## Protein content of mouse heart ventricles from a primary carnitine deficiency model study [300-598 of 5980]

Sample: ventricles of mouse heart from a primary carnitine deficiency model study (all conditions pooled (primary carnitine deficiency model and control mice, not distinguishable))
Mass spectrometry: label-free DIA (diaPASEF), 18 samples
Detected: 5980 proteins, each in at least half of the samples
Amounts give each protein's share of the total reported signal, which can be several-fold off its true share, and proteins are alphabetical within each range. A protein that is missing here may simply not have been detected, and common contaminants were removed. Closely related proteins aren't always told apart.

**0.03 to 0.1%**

Ablim1
Acad9
Acadsb
Actg2
Acyp2
Adk
Ahsg
Ak2
Ak3
Ak4
Anxa2
Anxa5
Apoa2
Apobec2
Arhgap31
Arhgdia
Atp1a2
Atpif1
Bag3
Bckdha
Blvrb
Bphl
C1qbp
C3
Ca2
Calm1/Calm2/Calm3
Calr
Capza2
Capzb
Cat
Cav1
Cavin2
Cct8
Cdh13
Ces1d
Cfl2
Clybl
Cnrip1
Col4a2
Col5a1
Coq10a
Coq6
Coq7
Cox20
Cox7c
Ctsd
Dbt
Dhrs4
Dnaja2
Dnm1l
Dsp
Dynll2
Eci2
Eef1a1
Eef1g
Ehd1
Eln
Esd
Exoc2
Fahd2a
Fbn1
Fkbp1a
Gatd3
Gcdh
Gdi2
Gja1
Glo1
Glud1
Gpx4
Grpel1
Gsto1
H2-D1
Hhatl
Hibadh
Hk1
Hk2
Hmgb1
Hnrnph1
Hnrnpk
Hnrnpu
Hpx
Hrc
Hsd17b8
Hsdl2
Hsp90b1
Hspb8
Hspg2
Ighg2b
Ighg2c
Kgd4
Lama2
Lamb1
Lamb2
Lamc1
Lmna
Lonp1
Lpl
Lrba
Lrpprc
Lum
Lypla1
Maob
Mccc2
Mlycd
Mmut
Mpc1
Mpi
Msn
Mtatp6
Mtx2
Myl9
Nampt
Naxe
Ndufa1
Ndufa3
Nid1
Nt5dc3
Oat
Obscn
Ogdhl
Pcca
Pdia3
Pdk2
Pfn1
Pkp2
Plec
Plin3
Plin4
Ppa2
Ppif
Ppp2r1a
Prdx4
Pzp
Rab11b
Rab14
Rab1b
Rac1
Ran
Rap1b
Reep5
Rhog
Rmdn1
Rpl27a
Rpl31
Rpl5
Rplp2
Rps14
Rps18
Rps25
Rps28
Rps3
Rps3a
Rps4x
Rps5
Rps7
Rps9
Rtn2
Ryr2
S100a1
Scp2
Sdr39u1
Serpina1b
Serpinb6
Serpinh1
Sfn
Sgca
Sirt5
Slc16a1
Slc2a4
Sorbs2
Spg7
Spr
Sptan1
Sptbn1
Suclg2
Tagln
Tagln2
Tgm2
Timm10
Tmem126a
Tmem14c
Tmod1
Tomm20
Trim72
Ube2n
Ugp2
Vcl
Vcp
Vwa8
Wdr1
Ywhab
Ywhag
Ywhaz

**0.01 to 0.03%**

Abcb8
Acad8
Adck1
Adh5
Adipoq
Afg3l2
Agl
Aldh5a1
Apool
Aqp1
Atad1
Bcl2l13
Canx
Cdh2
Ckb
Cltc
Col3a1
Col4a1
Coq3
Coq5
Cyb5r3
Dcn
Dglucy
Dmd
Dnaja3
Dstn
Echdc3
Eef1d
Ehd4
Eif5a
Fam136a
Fbp2
Fga
Fgb
Fundc2
Gfm1
Gmpr
Gpcpd1
Gpd1
Grhpr
Gsn
Gyg1
Hacl1
Hccs
Hint2
Hnrnpa3
Hopx
Hspa4l
Hspb7
Iars2
Igkv6-17
Jph2
Jup
Kng1
Kyat3
Letm1
Mdp1
Me3
Micos10
Mrpl12
Msra
Msrb2
Myadm
Myl6
Naca
Nceh1
Ndufaf3
Nit2
Npm1
Nutf2
Ociad1
Opa1
P4hb
Pcmt1
Pgm5
Phpt1
Prkaca
Prxl2b
Q8VE95 – UPF0598 protein C8orf82 homolog
Qdpr
Rab21
Rnh1
Rpl12
Rpl23
Rps10
Rps11
Rps15a
Rps20
Rps21
Rps23
Sccpdh
Sgcb
Sgcd
Slc25a31
Slirp
Sorbs1
Stip1
Sumo2
Tfam
Tmem65
Ttr
Tubb3
Uba1
Ube2v2
Vapa
Vps29